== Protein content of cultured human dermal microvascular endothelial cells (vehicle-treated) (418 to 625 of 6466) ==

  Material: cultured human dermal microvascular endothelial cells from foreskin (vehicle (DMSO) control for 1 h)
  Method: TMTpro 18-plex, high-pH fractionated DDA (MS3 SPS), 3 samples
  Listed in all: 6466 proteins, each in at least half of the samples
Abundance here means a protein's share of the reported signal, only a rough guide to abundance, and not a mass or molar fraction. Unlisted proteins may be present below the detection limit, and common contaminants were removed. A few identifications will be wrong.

MATR3 (Matrin-3): 0.048%; RPL4 (Large ribosomal subunit protein uL4): 0.048%; FARSB (Phenylalanine--tRNA ligase beta subunit): 0.047%; AHCY (Adenosylhomocysteinase): 0.047%; CAPN2 (Calpain-2 catalytic subunit): 0.047%; AP2B1 (AP-2 complex subunit beta): 0.047%; SUCLG2 (Succinate--CoA ligase [GDP-forming] subunit beta, mitochondrial): 0.047%; MCM3 (DNA replication licensing factor MCM3): 0.047%; TJP1 (Tight junction protein 1): 0.047%; DIAPH1 (Protein diaphanous homolog 1): 0.047%; UNC45A (Protein unc-45 homolog A): 0.047%; PFKM (ATP-dependent 6-phosphofructokinase, muscle type): 0.047%; SF3A1 (Splicing factor 3A subunit 1): 0.047%; PHB1 (Prohibitin 1): 0.047%; ERC1 (ELKS/Rab6-interacting/CAST family member 1): 0.047%; HK1 (Hexokinase-1): 0.047%; IMPDH2 (Inosine-5'-monophosphate dehydrogenase 2): 0.047%.
FH (Fumarate hydratase, mitochondrial): 0.047%; FUBP1 (Far upstream element-binding protein 1): 0.046%; NUCB2 (Nucleobindin-2): 0.046%; RPS13 (Small ribosomal subunit protein uS15): 0.046%; EIF3C (Eukaryotic translation initiation factor 3 subunit C): 0.046%; RPN2 (Dolichyl-diphosphooligosaccharide--protein glycosyltransferase subunit 2): 0.046%; ANPEP (Aminopeptidase N): 0.046%; CDC42 (Cell division control protein 42 homolog): 0.046%; PHB2 (Prohibitin-2): 0.046%; MMRN2 (Multimerin-2): 0.046%; MCAM (Cell surface glycoprotein MUC18): 0.046%; EPB41L3 (Band 4.1-like protein 3): 0.046%; PSMB4 (Proteasome subunit beta type-4): 0.046%; TUFM (Elongation factor Tu, mitochondrial): 0.046%; OPA1 (Dynamin-like GTPase OPA1, mitochondrial): 0.046%; NUP98 (Nuclear pore complex protein Nup98-Nup96): 0.046%; WFS1 (Wolframin): 0.045%.
LRRFIP1 (Leucine-rich repeat flightless-interacting protein 1): 0.045%; PNP (Purine nucleoside phosphorylase): 0.045%; BMX (Cytoplasmic tyrosine-protein kinase BMX): 0.045%; CS (Citrate synthase, mitochondrial): 0.045%; YWHAG (14-3-3 protein gamma): 0.045%; HSPA1B (Heat shock 70 kDa protein 1B): 0.045%; RPS7 (Small ribosomal subunit protein eS7): 0.045%; SMC4 (Structural maintenance of chromosomes protein 4): 0.045%; TOR1AIP1 (Torsin-1A-interacting protein 1): 0.045%; TMSB4X (Thymosin beta-4): 0.045%; ABCE1 (ATP-binding cassette sub-family E member 1): 0.045%; FKBP4 (Peptidyl-prolyl cis-trans isomerase FKBP4): 0.045%; PRDX6 (Peroxiredoxin-6): 0.045%; AP3D1 (AP-3 complex subunit delta-1): 0.044%; PSMD13 (26S proteasome non-ATPase regulatory subunit 13): 0.044%; PPP1R12A (Protein phosphatase 1 regulatory subunit 12A): 0.044%; PFKL (ATP-dependent 6-phosphofructokinase, liver type): 0.044%.
FKBP5 (Peptidyl-prolyl cis-trans isomerase FKBP5): 0.044%; DNM2 (Dynamin-2): 0.044%; ACTR2 (Actin-related protein 2): 0.044%; IDH1 (Isocitrate dehydrogenase [NADP] cytoplasmic): 0.044%; FKBP10 (Peptidyl-prolyl cis-trans isomerase FKBP10): 0.044%; HSD17B4 (Peroxisomal multifunctional enzyme type 2): 0.044%; MKI67 (Proliferation marker protein Ki-67): 0.044%; PSAP (Prosaposin): 0.044%; CSDE1 (Cold shock domain-containing protein E1): 0.044%; FNBP1L (Formin-binding protein 1-like): 0.044%; PALD1 (Paladin): 0.044%; GOT2 (Aspartate aminotransferase, mitochondrial): 0.044%; CD2AP (CD2-associated protein): 0.044%; NOP56 (Nucleolar protein 56): 0.044%; SEPTIN2 (Septin-2): 0.044%; PDIA6 (Protein disulfide-isomerase A6): 0.044%; RSU1 (Ras suppressor protein 1): 0.043%.
PGM2 (Phosphopentomutase): 0.043%; TMEM43 (Transmembrane protein 43): 0.043%; UACA (Uveal autoantigen with coiled-coil domains and ankyrin repeats): 0.043%; TNPO1 (Transportin-1): 0.043%; LIMA1 (LIM domain and actin-binding protein 1): 0.043%; SVIL (Supervillin): 0.043%; PRXL2A (Peroxiredoxin-like 2A): 0.043%; DECR1 (2,4-dienoyl-CoA reductase [(3E)-enoyl-CoA-producing], mitochondrial): 0.043%; HM13 (Signal peptide peptidase): 0.043%; PDAP1 (28 kDa heat- and acid-stable phosphoprotein): 0.043%; DYNC1LI1 (Cytoplasmic dynein 1 light intermediate chain 1): 0.043%; ASPH (Aspartyl/asparaginyl beta-hydroxylase): 0.043%; RUVBL1 (RuvB-like 1): 0.043%; CNOT1 (CCR4-NOT transcription complex subunit 1): 0.043%; RUVBL2 (RuvB-like 2): 0.043%; HNRNPR (Heterogeneous nuclear ribonucleoprotein R): 0.043%; SLC25A3 (Solute carrier family 25 member 3): 0.043%.
HNRNPL (Heterogeneous nuclear ribonucleoprotein L): 0.042%; DCTN2 (Dynactin subunit 2): 0.042%; ILK (Scaffold protein ILK): 0.042%; SERPINE1 (Plasminogen activator inhibitor 1): 0.042%; RAP1GDS1 (Rap1 GTPase-GDP dissociation stimulator 1): 0.042%; ALDH7A1 (Alpha-aminoadipic semialdehyde dehydrogenase): 0.042%; IARS2 (Isoleucine--tRNA ligase, mitochondrial): 0.042%; RAB11B (Ras-related protein Rab-11B): 0.042%; RNPEP (Aminopeptidase B): 0.042%; PAFAH1B1 (Platelet-activating factor acetylhydrolase IB subunit beta): 0.042%; HNRNPD (Heterogeneous nuclear ribonucleoprotein D0): 0.042%; PTPN23 (Tyrosine-protein phosphatase non-receptor type 23): 0.042%; PRPF40A (Pre-mRNA-processing factor 40 homolog A): 0.041%; ROCK1 (Rho-associated protein kinase 1): 0.041%; MCM2 (DNA replication licensing factor MCM2): 0.041%; POSTN (Periostin): 0.041%; EXOSC10 (Exosome complex component 10): 0.041%.
ATP5F1C (ATP synthase F(1) complex subunit gamma, mitochondrial): 0.041%; RPLP2 (Large ribosomal subunit protein P2): 0.041%; PARP4 (Protein mono-ADP-ribosyltransferase PARP4): 0.041%; KCTD12 (BTB/POZ domain-containing protein KCTD12): 0.041%; TNKS1BP1 (182 kDa tankyrase-1-binding protein): 0.041%; UBAP2L (Ubiquitin-associated protein 2-like): 0.041%; EPS15 (Epidermal growth factor receptor substrate 15): 0.041%; PDS5A (Sister chromatid cohesion protein PDS5 homolog A): 0.041%; NSUN2 (RNA cytosine C(5)-methyltransferase NSUN2): 0.041%; SLC25A24 (Mitochondrial adenyl nucleotide antiporter SLC25A24): 0.041%; PTPRB (Receptor-type tyrosine-protein phosphatase beta): 0.041%; AKR1A1 (Aldo-keto reductase family 1 member A1): 0.041%; OGDH (2-oxoglutarate dehydrogenase complex component E1): 0.041%; RAB8A (Ras-related protein Rab-8A): 0.041%; PFAS (Phosphoribosylformylglycinamidine synthase): 0.041%; FERMT2 (Fermitin family homolog 2): 0.041%; GFM1 (Elongation factor G, mitochondrial): 0.041%.
HP1BP3 (Heterochromatin protein 1-binding protein 3): 0.041%; PDCD11 (Protein RRP5 homolog): 0.041%; UQCRC2 (Cytochrome b-c1 complex subunit 2, mitochondrial): 0.041%; LASP1 (LIM and SH3 domain protein 1): 0.041%; EIF2S1 (Eukaryotic translation initiation factor 2 subunit 1): 0.041%; SERPINB9 (Serpin B9): 0.04%; ARCN1 (Coatomer subunit delta): 0.04%; DAB2 (Disabled homolog 2): 0.04%; NUCB1 (Nucleobindin-1): 0.04%; XRN2 (5'-3' exoribonuclease 2): 0.04%; XPO5 (Exportin-5): 0.04%; RPS24 (Small ribosomal subunit protein eS24): 0.04%; MDN1 (Midasin): 0.04%; PAICS (Bifunctional phosphoribosylaminoimidazole carboxylase/phosphoribosylaminoimidazole succinocarboxamide synthetase): 0.04%; API5 (Apoptosis inhibitor 5): 0.04%; MDH1 (Malate dehydrogenase, cytoplasmic): 0.04%; DOCK4 (Dedicator of cytokinesis protein 4): 0.04%.
GOLGA3 (Golgin subfamily A member 3): 0.04%; UPF1 (Regulator of nonsense transcripts 1): 0.04%; HNRNPDL (Heterogeneous nuclear ribonucleoprotein D-like): 0.04%; FHOD1 (FH1/FH2 domain-containing protein 1): 0.04%; BCAR1 (Breast cancer anti-estrogen resistance protein 1): 0.04%; RPS15A (Small ribosomal subunit protein uS8): 0.04%; LARP1 (La-related protein 1): 0.04%; PAPSS2 (Bifunctional 3'-phosphoadenosine 5'-phosphosulfate synthase 2): 0.04%; SEC23A (Protein transport protein Sec23A): 0.04%; JUP (Junction plakoglobin): 0.039%; DRG1 (Developmentally-regulated GTP-binding protein 1): 0.039%; DNAJB11 (DnaJ homolog subfamily B member 11): 0.039%; EZR (Ezrin): 0.039%; ARHGAP18 (Rho GTPase-activating protein 18): 0.039%; GTF2I (General transcription factor II-I): 0.039%; FKBP9 (Peptidyl-prolyl cis-trans isomerase FKBP9): 0.039%; XPOT (Exportin-T): 0.039%.
ATP6V1E1 (V-type proton ATPase subunit E 1): 0.039%; CAPZB (F-actin-capping protein subunit beta): 0.039%; MIA3 (Transport and Golgi organization protein 1 homolog): 0.039%; WASHC5 (WASH complex subunit 5): 0.039%; SET (Protein SET): 0.039%; NUP205 (Nuclear pore complex protein Nup205): 0.039%; SNX2 (Sorting nexin-2): 0.039%; DYNC1I2 (Cytoplasmic dynein 1 intermediate chain 2): 0.039%; DOCK6 (Dedicator of cytokinesis protein 6): 0.039%; SHANK3 (SH3 and multiple ankyrin repeat domains protein 3): 0.039%; OPTN (Optineurin): 0.039%; PPA1 (Inorganic pyrophosphatase): 0.039%; RPS6 (Small ribosomal subunit protein eS6): 0.039%; CAPRIN1 (Caprin-1): 0.039%; WASHC2A (WASH complex subunit 2A): 0.039%; DNAJC8 (DnaJ homolog subfamily C member 8): 0.039%; DLST (Dihydrolipoyllysine-residue succinyltransferase component of 2-oxoglutarate dehydrogenase complex, mitochondrial): 0.039%.
NOP2 (28S rRNA (cytosine(4447)-C(5))-methyltransferase): 0.039%; SARS1 (Serine--tRNA ligase, cytoplasmic): 0.039%; MYO18A (Unconventional myosin-XVIIIa): 0.039%; ARHGAP29 (Rho GTPase-activating protein 29): 0.039%; LUZP1 (Leucine zipper protein 1): 0.039%; RAB5C (Ras-related protein Rab-5C): 0.039%; NUP133 (Nuclear pore complex protein Nup133): 0.038%; MTREX (Exosome RNA helicase MTR4): 0.038%; EIF5 (Eukaryotic translation initiation factor 5): 0.038%; PSMD11 (26S proteasome non-ATPase regulatory subunit 11): 0.038%; MTOR (Serine/threonine-protein kinase mTOR): 0.038%; MYBBP1A (Myb-binding protein 1A): 0.038%; PRPF6 (Pre-mRNA-processing factor 6): 0.038%; SH3PXD2B (SH3 and PX domain-containing protein 2B): 0.038%; ACACA (Acetyl-CoA carboxylase 1): 0.038%; MAPRE1 (Microtubule-associated protein RP/EB family member 1): 0.038%; NQO1 (NAD(P)H dehydrogenase [quinone] 1): 0.038%.
ASCC3 (Activating signal cointegrator 1 complex subunit 3): 0.038%; MCM5 (DNA replication licensing factor MCM5): 0.038%; BZW2 (eIF5-mimic protein 1): 0.038%; ADD3 (Gamma-adducin): 0.038%; STAB1 (Stabilin-1): 0.038%; EIF4A3 (Eukaryotic initiation factor 4A-III): 0.038%; LRRC59 (Leucine-rich repeat-containing protein 59): 0.038%; UBA2 (SUMO-activating enzyme subunit 2): 0.038%; TPM4 (Tropomyosin alpha-4 chain): 0.038%; WASHC4 (WASH complex subunit 4): 0.038%; DNAJA2 (DnaJ homolog subfamily A member 2): 0.038%; SEC23IP (SEC23-interacting protein): 0.038%; THRAP3 (Thyroid hormone receptor-associated protein 3): 0.037%; MCM4 (DNA replication licensing factor MCM4): 0.037%; SLC25A6 (ADP/ATP translocase 3): 0.037%; EIF2AK2 (Interferon-induced, double-stranded RNA-activated protein kinase): 0.037%; DARS1 (Aspartate--tRNA ligase, cytoplasmic): 0.037%.
RPL9 (Large ribosomal subunit protein uL6): 0.037%; PNPT1 (Polyribonucleotide nucleotidyltransferase 1, mitochondrial): 0.037%; SEC31A (Protein transport protein Sec31A): 0.037%; INF2 (Inverted formin-2): 0.037%.